== Os06g0666600 Glyceraldehyde-3-phosphate dehydrogenase in Oryza sativa ==

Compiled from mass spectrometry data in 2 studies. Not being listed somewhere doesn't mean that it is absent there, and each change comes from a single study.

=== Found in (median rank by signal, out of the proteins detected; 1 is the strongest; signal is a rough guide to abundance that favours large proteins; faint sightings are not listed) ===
  leaf: rank 3300 of 7700 (2 studies, 1600 to 5100)
  seed: rank 3100 of 6000 (1 study)

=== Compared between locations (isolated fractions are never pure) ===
  seed vs leaf — Oryza sativa — 1.8-fold higher (n=3)